# Proteome change in Bacillus subtilis ΔymcA from late exponential to transition phase

A Bacillus subtilis 168 strain lacking ymcA was grown in LB at 37 °C and sampled in late exponential phase and 100 minutes later in transition phase. YmcA is a subunit of the Y-complex, which, together with YaaT and YlbF, gives the endonuclease RNase Y its specificity and is needed for processing many mRNAs and for initiating rRNA degradation.

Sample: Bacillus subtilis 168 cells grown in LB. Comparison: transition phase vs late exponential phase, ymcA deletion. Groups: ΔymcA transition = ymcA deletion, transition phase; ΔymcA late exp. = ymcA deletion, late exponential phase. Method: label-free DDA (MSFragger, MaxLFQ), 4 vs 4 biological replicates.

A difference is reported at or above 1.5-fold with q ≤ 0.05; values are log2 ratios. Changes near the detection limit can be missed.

Of 1070 proteins compared, 242 were higher and 102 lower in “ΔymcA transition” than in “ΔymcA late exp.”.

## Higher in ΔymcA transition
acoB, Acetoin:2,6-dichlorophenolindophenol oxidoreductase subunit beta | +5.9, 4/4 agree
rocD, Ornithine aminotransferase | +4.4, 4/4 agree
rocF, Arginase | +4.3, 4/4 agree
trpB, Tryptophan synthase beta chain | +4.1, 4/4 agree
ydaD, General stress protein 39 | +3.7, 4/4 agree
ydaG, General stress protein 26 | +3.6, 4/4 agree
ydbD, Manganese catalase | +3.5, 4/4 agree
yvyD, Ribosome hibernation promotion factor | +3.3, 4/4 agree
rocG, Catabolic NAD-specific glutamate dehydrogenase RocG | +3.3, 4/4 agree
trpA, Tryptophan synthase alpha chain | +3.3, 4/4 agree
yfkM, General stress protein 18 | +3.2, 4/4 agree
rocA, 1-pyrroline-5-carboxylate dehydrogenase | +3.0, 4/4 agree
yhdF, Uncharacterized oxidoreductase YhdF | +3.0, 4/4 agree
tdh, L-threonine 3-dehydrogenase | +3.0, 4/4 agree
katX, Catalase X | +2.9, 4/4 agree
gapB, Glyceraldehyde-3-phosphate dehydrogenase 2 | +2.9, 4/4 agree
yukJ, Uncharacterized protein YukJ | +2.8, 4/4 agree
kbl, 8-amino-7-oxononanoate synthase 1 | +2.8, 4/4 agree
citZ, Citrate synthase 2 | +2.7, 4/4 agree
pckA, Phosphoenolpyruvate carboxykinase (ATP) | +2.7, 4/4 agree
katE, Catalase-2 | +2.7, 4/4 agree
gsiB, Glucose starvation-inducible protein B | +2.7, 4/4 agree
fadA, 3-ketoacyl-CoA thiolase | +2.6, 4/4 agree
citB, Aconitate hydratase A | +2.6, 4/4 agree
icd, Isocitrate dehydrogenase [NADP] | +2.6, 4/4 agree
sucC, Succinate--CoA ligase [ADP-forming] subunit beta | +2.6, 4/4 agree
purM, Phosphoribosylformylglycinamidine cyclo-ligase | +2.6, 4/4 agree
ylbP, Uncharacterized N-acetyltransferase YlbP | +2.6, 4/4 agree
purH, Bifunctional purine biosynthesis protein PurH | +2.5, 4/4 agree
ydhK, Uncharacterized protein YdhK | +2.5, 4/4 agree
sucD, Succinate--CoA ligase [ADP-forming] subunit alpha | +2.4, 4/4 agree
yflT, General stress protein 17M | +2.4, 4/4 agree
dhbC, Isochorismate synthase DhbC | +2.4, 4/4 agree
gcvT, Aminomethyltransferase | +2.3, 4/4 agree
gcvPA, Probable glycine dehydrogenase (decarboxylating) subunit 1 | +2.3, 4/4 agree
gcvPB, Probable glycine dehydrogenase (decarboxylating) subunit 2 | +2.3, 4/4 agree
rbsD, D-ribose pyranase | +2.3, 4/4 agree
ald, Alanine dehydrogenase | +2.2, 4/4 agree
mdh, Malate dehydrogenase | +2.2, 4/4 agree
bmrU, Putative lipid kinase BmrU | +2.2, 4/4 agree
spoVS, Stage V sporulation protein S | +2.1, 4/4 agree
fadE, Probable acyl-CoA dehydrogenase | +2.1, 4/4 agree
yqiT, Leucine dehydrogenase | +2.1, 4/4 agree
yxiE, Universal stress protein YxiE | +2.1, 4/4 agree
mtnK, Methylthioribose kinase | +2.1, 4/4 agree
ohrB, Organic hydroperoxide resistance protein OhrB | +2.0, 4/4 agree
oppA, Oligopeptide-binding protein OppA | +2.0, 4/4 agree
purL, Phosphoribosylformylglycinamidine synthase subunit PurL | +2.0, 4/4 agree
ytxH, Uncharacterized protein YtxH | +2.0, 4/4 agree
ydaP, Putative thiamine pyrophosphate-containing protein YdaP | +1.9, 4/4 agree
yugU, UPF0047 protein YugU | +1.9, 4/4 agree
rnr, Ribonuclease R | +1.9, 4/4 agree
dhaS, Putative aldehyde dehydrogenase DhaS | +1.9, 4/4 agree
rbsB, Ribose import binding protein RbsB | +1.9, 4/4 agree
yqiS, Probable phosphate butyryltransferase | +1.8, 4/4 agree
yccK, Uncharacterized oxidoreductase YccK | +1.8, 4/4 agree
bfmBAA, 2-oxoisovalerate dehydrogenase subunit alpha | +1.8, 4/4 agree
nadK2, NAD kinase 2 | +1.8, 4/4 agree
buk, Probable butyrate kinase | +1.8, 4/4 agree
hfq, RNA-binding protein Hfq | +1.8, 4/4 agree
feuA, Iron-uptake system-binding protein | +1.8, 4/4 agree
sdhB, Succinate dehydrogenase iron-sulfur subunit | +1.8, 4/4 agree
yhxA, Uncharacterized aminotransferase YhxA | +1.8, 4/4 agree
fadN, Probable 3-hydroxyacyl-CoA dehydrogenase | +1.8, 4/4 agree
odhB, Dihydrolipoyllysine-residue succinyltransferase component of 2-oxoglutarate dehydrogenase complex | +1.8, 4/4 agree
sigB, RNA polymerase sigma-B factor | +1.7, 4/4 agree
glpX, Fructose-1,6-bisphosphatase class 2 | +1.7, 4/4 agree
etfA, Electron transfer flavoprotein subunit alpha | +1.7, 4/4 agree
acsA, Acetyl-coenzyme A synthetase | +1.7, 4/4 agree
purE, N5-carboxyaminoimidazole ribonucleotide mutase | +1.7, 4/4 agree
phoR, Alkaline phosphatase synthesis sensor protein PhoR | +1.6, 4/4 agree
yxjH, Uncharacterized protein YxjH | +1.6, 2/2 agree
darB, Cyclic di-AMP receptor B | +1.6, 4/4 agree
yjcG, Putative phosphoesterase YjcG | +1.6, 4/4 agree
qcrA, Menaquinol:cytochrome c reductase iron-sulfur subunit | +1.6, 4/4 agree
ndk, Nucleoside diphosphate kinase | +1.6, 4/4 agree
rpmE2, Large ribosomal subunit protein bL31B | +1.6, 4/4 agree
bdhA, (R,R)-butanediol dehydrogenase | +1.5, 4/4 agree
sdhA, Succinate dehydrogenase flavoprotein subunit | +1.5, 4/4 agree
mtnA, Methylthioribose-1-phosphate isomerase | +1.5, 4/4 agree
cobB, NAD-dependent protein deacetylase | +1.5, 4/4 agree
recA, Protein RecA | +1.5, 4/4 agree
spoVG, Putative septation protein SpoVG | +1.5, 4/4 agree
purS, Phosphoribosylformylglycinamidine synthase subunit PurS | +1.5, 3/3 agree
yfhB, Uncharacterized isomerase YfhB | +1.5, 4/4 agree
besA, Ferri-bacillibactin esterase BesA | +1.5, 4/4 agree
pth, Peptidyl-tRNA hydrolase | +1.5, 4/4 agree
bfmBC, Dihydrolipoyl dehydrogenase | +1.4, 4/4 agree
phoP, Alkaline phosphatase synthesis transcriptional regulatory protein PhoP | +1.4, 4/4 agree
fadB, Probable enoyl-CoA hydratase | +1.4, 4/4 agree
dhbB, Isochorismatase | +1.4, 4/4 agree
ytkA, Uncharacterized protein YtkA | +1.4, 4/4 agree
ctc, General stress protein Ctc | +1.4, 4/4 agree
rsbX, Phosphoserine phosphatase RsbX | +1.4, 4/4 agree
hag, Flagellin | +1.3, 4/4 agree
iolW, scyllo-inositol 2-dehydrogenase (NADP(+)) IolW | +1.3, 4/4 agree
odhA, 2-oxoglutarate dehydrogenase E1 component | +1.3, 4/4 agree
yvyI, Putative mannose-6-phosphate isomerase YvyI | +1.3, 4/4 agree
yjcH, Uncharacterized protein YjcH | +1.2, 4/4 agree
azr, FMN-dependent NADPH-azoreductase | +1.2, 4/4 agree
bfmBB, Lipoamide acyltransferase component of branched-chain alpha-keto acid dehydrogenase complex | +1.2, 4/4 agree
rbsA, Ribose import ATP-binding protein RbsA | +1.2, 4/4 agree
srfAD, Surfactin synthase thioesterase subunit | +1.2, 4/4 agree
ylbA, Uncharacterized protein YlbA | +1.2, 4/4 agree
sigD, RNA polymerase sigma-D factor | +1.2, 2/2 agree
rbsK, Ribokinase | +1.2, 4/4 agree
ribH, 6,7-dimethyl-8-ribityllumazine synthase | +1.2, 4/4 agree
uvrB, UvrABC system protein B | +1.2, 4/4 agree
galT, Galactose-1-phosphate uridylyltransferase | +1.2, 4/4 agree
mcsA, Protein-arginine kinase activator protein | +1.2, 4/4 agree
dhbE, 2,3-dihydroxybenzoate-AMP ligase | +1.2, 4/4 agree
glvA, Maltose-6'-phosphate glucosidase | +1.2, 4/4 agree
rbsR, Ribose operon repressor | +1.1, 4/4 agree
yfmT, Benzaldehyde dehydrogenase YfmT | +1.1, 4/4 agree
htrB, Serine protease Do-like HtrB | +1.1, 4/4 agree
purA, Adenylosuccinate synthetase | +1.1, 4/4 agree
dat, D-alanine aminotransferase | +1.1, 4/4 agree
dinB, Protein DinB | +1.1, 4/4 agree
mcsB, Protein-arginine kinase | +1.1, 4/4 agree
hisC, Histidinol-phosphate aminotransferase | +1.1, 4/4 agree
ycsA, Probable tartrate dehydrogenase/decarboxylase | +1.1, 4/4 agree
kduI, 4-deoxy-L-threo-5-hexosulose-uronate ketol-isomerase | +1.1, 4/4 agree
lutC, Lactate utilization protein C | +1.0, 4/4 agree
galK, Galactokinase | +1.0, 4/4 agree
yvgN, Glyoxal reductase | +1.0, 4/4 agree
pgl, 6-phosphogluconolactonase | +1.0, 4/4 agree
bfmBAB, 2-oxoisovalerate dehydrogenase subunit beta | +1.0, 4/4 agree
ribBA, Riboflavin biosynthesis protein RibBA | +1.0, 4/4 agree
yqhS, 3-dehydroquinate dehydratase | +1.0, 4/4 agree
pdxS, Pyridoxal 5'-phosphate synthase subunit PdxS | +1.0, 4/4 agree
sinR, HTH-type transcriptional regulator SinR | +1.0, 4/4 agree
uvrA, UvrABC system protein A | +0.9, 4/4 agree
gtaB, UTP--glucose-1-phosphate uridylyltransferase | +0.9, 4/4 agree
yuaE, Uncharacterized protein YuaE | +0.9, 4/4 agree
yvdT, Uncharacterized HTH-type transcriptional regulator YvdT | +0.9, 4/4 agree
gmuD, 6-phospho-beta-glucosidase GmuD | +0.9, 3/3 agree
yhaH, Uncharacterized membrane protein YhaH | +0.9, 4/4 agree
thrC, Threonine synthase | +0.9, 4/4 agree
aroA, 3-phosphoshikimate 1-carboxyvinyltransferase | +0.9, 4/4 agree
rsbV, Anti-sigma-B factor antagonist | +0.9, 4/4 agree
yqhT, Uncharacterized peptidase YqhT | +0.9, 4/4 agree
serC, Phosphoserine aminotransferase | +0.9, 4/4 agree
ykpB, Uncharacterized oxidoreductase YkpB | +0.9, 4/4 agree
yxeB, Iron(3+)-hydroxamate-binding protein YxeB | +0.9, 4/4 agree
iolS, Aldo-keto reductase IolS | +0.9, 4/4 agree
ytxG, UPF0478 protein YtxG | +0.9, 4/4 agree
pabA, Aminodeoxychorismate/anthranilate synthase component 2 | +0.9, 4/4 agree
yqeY, Uncharacterized protein YqeY | +0.9, 4/4 agree
sodA, Superoxide dismutase [Mn] | +0.9, 4/4 agree
yneT, Uncharacterized protein YneT | +0.9, 4/4 agree
darA, Cyclic di-AMP receptor A | +0.9, 4/4 agree
yhdN, Aldo-keto reductase YhdN | +0.8, 4/4 agree
putC, 1-pyrroline-5-carboxylate dehydrogenase 2 | +0.8, 4/4 agree
glyA, Serine hydroxymethyltransferase | +0.8, 4/4 agree
yhfE, Putative aminopeptidase YhfE | +0.8, 4/4 agree
yhfK, Uncharacterized sugar epimerase YhfK | +0.8, 4/4 agree
tal, Transaldolase | +0.8, 4/4 agree
yvcT, Probable 2-ketogluconate reductase | +0.8, 4/4 agree
pxpA, 5-oxoprolinase subunit A | +0.8, 4/4 agree
msrA, Peptide methionine sulfoxide reductase MsrA | +0.8, 4/4 agree
yvrE, Putative sugar lactone lactonase YvrE | +0.8, 2/2 agree
yfiT, Putative metal-dependent hydrolase YfiT | +0.8, 4/4 agree
flgG, Flagellar basal-body rod protein FlgG | +0.8, 4/4 agree
fumC, Fumarate hydratase class II | +0.8, 4/4 agree
yusU, Uncharacterized protein YusU | +0.8, 3/3 agree
cheW, Chemotaxis protein CheW | +0.8, 4/4 agree
ykoM, Uncharacterized HTH-type transcriptional regulator YkoM | +0.8, 4/4 agree
menC, o-succinylbenzoate synthase | +0.8, 3/3 agree
degS, Signal transduction histidine-protein kinase/phosphatase DegS | +0.8, 4/4 agree
crh, HPr-like protein Crh | +0.8, 2/2 agree
drm, Phosphopentomutase | +0.8, 4/4 agree
yqaP, Uncharacterized protein YqaP | +0.8, 4/4 agree
ykuU, Putative peroxiredoxin YkuU | +0.8, 2/2 agree
rbsC, Ribose import permease protein RbsC | +0.8, 4/4 agree
msmX, Oligosaccharides import ATP-binding protein MsmX | +0.8, 4/4 agree
zur, Zinc-specific metallo-regulatory protein | +0.8, 4/4 agree
pgk, Phosphoglycerate kinase | +0.8, 4/4 agree
radA, DNA repair protein RadA | +0.8, 3/3 agree
yjbC, Putative acetyltransferase YjbC | +0.8, 4/4 agree
lytF, Peptidoglycan endopeptidase LytF | +0.8, 3/3 agree
cssR, Transcriptional regulatory protein CssR | +0.8, 4/4 agree
degU, Transcriptional regulatory protein DegU | +0.8, 4/4 agree
yfmJ, Putative NADP-dependent oxidoreductase YfmJ | +0.8, 4/4 agree
sat, Sulfate adenylyltransferase | +0.7, 4/4 agree
folB, Dihydroneopterin aldolase | +0.7, 4/4 agree
folD, Bifunctional protein FolD | +0.7, 4/4 agree
nadE, NH(3)-dependent NAD(+) synthetase | +0.7, 4/4 agree
hmoB, Heme-degrading monooxygenase HmoB | +0.7, 4/4 agree
purB, Adenylosuccinate lyase | +0.7, 4/4 agree
cheY, Chemotaxis protein CheY | +0.7, 4/4 agree
mfd, Transcription-repair-coupling factor | +0.7, 4/4 agree
ylxF, FlaA locus 22.9 kDa protein | +0.7, 4/4 agree
xre, HTH-type transcriptional regulator Xre | +0.7, 4/4 agree
ywsB, Cell wall-binding protein YwsB | +0.7, 4/4 agree
ywcH, Uncharacterized protein YwcH | +0.7, 4/4 agree
serA, D-3-phosphoglycerate dehydrogenase | +0.7, 4/4 agree
ykqA, Putative gamma-glutamylcyclotransferase YkqA | +0.7, 4/4 agree
hit, Protein hit | +0.7, 4/4 agree
lutB, Lactate utilization protein B | +0.7, 4/4 agree
ycgT, Ferredoxin--NADP reductase 1 | +0.7, 4/4 agree
divIVA, Septum site-determining protein DivIVA | +0.7, 4/4 agree
msrB, Peptide methionine sulfoxide reductase MsrB | +0.7, 4/4 agree
gpsB, Cell cycle protein GpsB | +0.7, 4/4 agree
lytB, Amidase enhancer | +0.7, 4/4 agree
ridA, 2-iminobutanoate/2-iminopropanoate deaminase | +0.7, 4/4 agree
dps, General stress protein 20U | +0.7, 4/4 agree
est, Carboxylesterase | +0.6, 4/4 agree
brxC, Monothiol bacilliredoxin BrxC | +0.6, 4/4 agree
yhfI, Probable metallo-hydrolase YhfI | +0.6, 4/4 agree
cheV, Chemotaxis protein CheV | +0.6, 4/4 agree
salA, Iron-sulfur cluster carrier protein | +0.6, 4/4 agree
cdd, Cytidine deaminase | +0.6, 4/4 agree
ykuM, Uncharacterized HTH-type transcriptional regulator YkuM | +0.6, 4/4 agree
mreBH, Cell shape-determining protein MreBH | +0.6, 4/4 agree
prfB, Peptide chain release factor 2 | +0.6, 4/4 agree
lytE, Probable peptidoglycan endopeptidase LytE | +0.6, 4/4 agree
yhaM, 3'-5' exoribonuclease YhaM | +0.6, 4/4 agree
ypoC, Uncharacterized protein YpoC | +0.6, 4/4 agree
licH, Probable 6-phospho-beta-glucosidase | +0.6, 4/4 agree
secA, Protein translocase subunit SecA | +0.6, 4/4 agree
cysK, Cysteine synthase | +0.6, 4/4 agree
fhuD, Iron(3+)-hydroxamate-binding protein FhuD | +0.6, 4/4 agree
ysmB, Uncharacterized HTH-type transcriptional regulator YsmB | +0.6, 4/4 agree

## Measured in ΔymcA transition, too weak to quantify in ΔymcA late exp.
acoA, Acetoin:2,6-dichlorophenolindophenol oxidoreductase subunit alpha | 4/4 replicates
acoC, Dihydrolipoyllysine-residue acetyltransferase component of acetoin cleaving system | 4/4 replicates
acoL, Dihydrolipoyl dehydrogenase | 4/4 replicates
oxdC, Oxalate decarboxylase OxdC | 4/4 replicates
trpE, Anthranilate synthase component 1 | 4/4 replicates
trpD, Anthranilate phosphoribosyltransferase | 4/4 replicates
trpC, Indole-3-glycerol phosphate synthase | 4/4 replicates
yhfH, Uncharacterized protein YhfH | 4/4 replicates
purC, Phosphoribosylaminoimidazole-succinocarboxamide synthase | 4/4 replicates
ypiF, Uncharacterized protein YpiF | 4/4 replicates
trpF, N-(5'-phosphoribosyl)anthranilate isomerase | 4/4 replicates
oppD, Oligopeptide transport ATP-binding protein OppD | 4/4 replicates
purK, N5-carboxyaminoimidazole ribonucleotide synthase | 4/4 replicates
yxjG, Uncharacterized protein YxjG | 4/4 replicates
rocB, Protein RocB | 4/4 replicates
yfhM, AB hydrolase superfamily protein YfhM | 4/4 replicates
acuA, Acetoin utilization protein AcuA | 4/4 replicates
ycdF, Glucose 1-dehydrogenase 2 | 4/4 replicates
rapA, Response regulator aspartate phosphatase A | 4/4 replicates

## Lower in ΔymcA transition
gspA, General stress protein A | -1.7, 3/3 agree
dltA, D-alanine--D-alanyl carrier protein ligase | -1.7, 4/4 agree
mgsR, Regulatory protein MgsR | -1.6, 3/3 agree
ltaS1, Lipoteichoic acid synthase 1 | -1.4, 3/3 agree
rlmN, Probable dual-specificity RNA methyltransferase RlmN | -1.4, 4/4 agree
ywzC, UPF0741 protein YwzC | -1.3, 4/4 agree
murAA, UDP-N-acetylglucosamine 1-carboxyvinyltransferase 1 | -1.3, 4/4 agree
tagT, Polyisoprenyl-teichoic acid--peptidoglycan teichoic acid transferase TagT | -1.3, 4/4 agree
trhP1, tRNA hydroxylation protein P1 | -1.2, 4/4 agree
yaaT, Stage 0 sporulation protein YaaT | -1.1, 3/3 agree
ptsI, Phosphoenolpyruvate-protein phosphotransferase | -1.1, 4/4 agree
ynbB, Uncharacterized protein YnbB | -1.1, 2/2 agree
coaX, Type III pantothenate kinase | -1.1, 3/3 agree
miaB, tRNA-2-methylthio-N(6)-dimethylallyladenosine synthase | -1.1, 4/4 agree
yetN, Uncharacterized protein YetN | -1.1, 2/2 agree
lipA, Lipoyl synthase | -1.1, 4/4 agree
pyrB, Aspartate carbamoyltransferase catalytic subunit | -1.0, 4/4 agree
cutJ, Copper transport protein CutJ | -1.0, 3/3 agree
treP, PTS system trehalose-specific EIIBC component | -1.0, 4/4 agree
speB, Agmatinase | -1.0, 4/4 agree
pdhB, Pyruvate dehydrogenase E1 component subunit beta | -1.0, 4/4 agree
sul, Dihydropteroate synthase | -0.9, 4/4 agree
yccF, Uncharacterized protein YccF | -0.9, 4/4 agree
wapI, Immunity protein WapI | -0.9, 4/4 agree
rplL, Large ribosomal subunit protein bL12 | -0.9, 4/4 agree
tagD, Glycerol-3-phosphate cytidylyltransferase | -0.9, 4/4 agree
tagF, Teichoic acid poly(glycerol phosphate) polymerase | -0.9, 4/4 agree
yloV, Protein YloV | -0.9, 4/4 agree
ptsG, PTS system glucose-specific EIICBA component | -0.9, 4/4 agree
ykhA, Uncharacterized acyl-CoA thioester hydrolase YkhA | -0.9, 4/4 agree
tig, Trigger factor | -0.9, 4/4 agree
trhP2, tRNA hydroxylation protein P2 | -0.9, 4/4 agree
rpsQ, Small ribosomal subunit protein uS17 | -0.9, 4/4 agree
ansA, L-asparaginase 1 | -0.9, 4/4 agree
asnB, Asparagine synthetase [glutamine-hydrolyzing] 1 | -0.9, 4/4 agree
manP, PTS system mannose-specific EIIBCA component | -0.8, 4/4 agree
dltD, Protein DltD | -0.8, 4/4 agree
pyrAB, Carbamoyl phosphate synthase pyrimidine-specific large chain | -0.8, 4/4 agree
ypuA, Uncharacterized protein YpuA | -0.8, 4/4 agree
pyrP, Uracil permease | -0.8, 4/4 agree
rplS, Large ribosomal subunit protein bL19 | -0.8, 4/4 agree
topB, DNA topoisomerase 3 | -0.8, 4/4 agree
nrdE, Ribonucleoside-diphosphate reductase subunit alpha | -0.8, 4/4 agree
alsT, Amino-acid carrier protein AlsT | -0.8, 4/4 agree
brxA, Bacilliredoxin BrxA | -0.8, 4/4 agree
rpmB, Large ribosomal subunit protein bL28 | -0.8, 4/4 agree
ydiO, Type II methyltransferase M1.BsuMI | -0.8, 4/4 agree
opuAC, Glycine betaine-binding protein OpuAC | -0.7, 2/2 agree
engB, Probable GTP-binding protein EngB | -0.7, 4/4 agree
rplB, Large ribosomal subunit protein uL2 | -0.7, 4/4 agree
adk, Adenylate kinase | -0.7, 4/4 agree
dxs, 1-deoxy-D-xylulose-5-phosphate synthase | -0.7, 3/3 agree
cshA, DEAD-box ATP-dependent RNA helicase CshA | -0.7, 4/4 agree
nrdF, Ribonucleoside-diphosphate reductase subunit beta | -0.7, 4/4 agree
gntZ, 6-phosphogluconate dehydrogenase, NAD(+)-dependent, decarboxylating | -0.7, 4/4 agree
glpD, Aerobic glycerol-3-phosphate dehydrogenase | -0.7, 4/4 agree
gyrA, DNA gyrase subunit A | -0.7, 4/4 agree
moaA, GTP 3',8-cyclase | -0.7, 3/3 agree
ypiA, TPR repeat-containing protein YpiA | -0.7, 4/4 agree
pcrA, ATP-dependent DNA helicase PcrA | -0.7, 4/4 agree
secY, Protein translocase subunit SecY | -0.7, 4/4 agree
yfmL, Probable ATP-dependent RNA helicase YfmL | -0.7, 4/4 agree
rpsC, Small ribosomal subunit protein uS3 | -0.7, 4/4 agree
rplN, Large ribosomal subunit protein uL14 | -0.7, 4/4 agree
ypsC, Putative RNA methyltransferase YpsC | -0.7, 4/4 agree
rpoE, DNA-directed RNA polymerase subunit delta | -0.7, 4/4 agree
yybJ, Uncharacterized ABC transporter ATP-binding protein YybJ | -0.7, 4/4 agree
mnmG, tRNA uridine 5-carboxymethylaminomethyl modification enzyme MnmG | -0.7, 4/4 agree
dbpA, ATP-dependent RNA helicase DbpA | -0.7, 2/2 agree
dapF, Diaminopimelate epimerase | -0.7, 4/4 agree
cshB, DEAD-box ATP-dependent RNA helicase CshB | -0.7, 4/4 agree
alr1, Alanine racemase 1 | -0.7, 2/2 agree
yhdP, UPF0053 protein YhdP | -0.7, 4/4 agree
yxiF, Uncharacterized protein YxiF | -0.7, 4/4 agree
treA, Trehalose-6-phosphate hydrolase | -0.7, 4/4 agree
rpsL, Small ribosomal subunit protein uS12 | -0.7, 4/4 agree
mreC, Cell shape-determining protein MreC | -0.7, 4/4 agree
panD, Aspartate 1-decarboxylase | -0.7, 4/4 agree
yfjO, Uncharacterized RNA methyltransferase YfjO | -0.6, 4/4 agree
fabD, Malonyl CoA-acyl carrier protein transacylase | -0.6, 4/4 agree
murG, UDP-N-acetylglucosamine--N-acetylmuramyl-(pentapeptide) pyrophosphoryl-undecaprenol N-acetylglucosamine transferase | -0.6, 4/4 agree
rpoB, DNA-directed RNA polymerase subunit beta | -0.6, 4/4 agree
sufC, Vegetative protein 296 | -0.6, 4/4 agree
rsmA, Ribosomal RNA small subunit methyltransferase A | -0.6, 3/3 agree
rplD, Large ribosomal subunit protein uL4 | -0.6, 4/4 agree
dltB, Teichoic acid D-alanyltransferase | -0.6, 2/2 agree
murC, UDP-N-acetylmuramate--L-alanine ligase | -0.6, 4/4 agree
ppaC, Manganese-dependent inorganic pyrophosphatase | -0.6, 4/4 agree
ywpF, Uncharacterized protein YwpF | -0.6, 4/4 agree
ywbC, Uncharacterized protein YwbC | -0.6, 4/4 agree
smc, Chromosome partition protein Smc | -0.6, 3/3 agree
metN, Methionine import ATP-binding protein MetN | -0.6, 4/4 agree
rpoA, DNA-directed RNA polymerase subunit alpha | -0.6, 4/4 agree
rpsD, Small ribosomal subunit protein uS4 | -0.6, 4/4 agree
mnmE, tRNA modification GTPase MnmE | -0.6, 4/4 agree
rluB, Ribosomal large subunit pseudouridine synthase B | -0.6, 4/4 agree
rplW, Large ribosomal subunit protein uL23 | -0.6, 4/4 agree
eno, Enolase | -0.6, 4/4 agree
rplM, Large ribosomal subunit protein uL13 | -0.6, 4/4 agree
pyrAA, Carbamoyl phosphate synthase pyrimidine-specific small chain | -0.6, 4/4 agree
nrnA, Bifunctional oligoribonuclease and PAP phosphatase NrnA | -0.6, 4/4 agree
hemZ, Oxygen-independent coproporphyrinogen-III oxidase-like protein HemZ | -0.6, 4/4 agree

Arginine catabolism (RocA, RocD, RocF, RocG), acetoin utilisation, the TCA cycle (CitB, CitZ, Icd, SucC) and tryptophan biosynthesis (TrpA to TrpF) rise, as do several stress proteins and catalases. The Y-complex partner YaaT falls about twofold.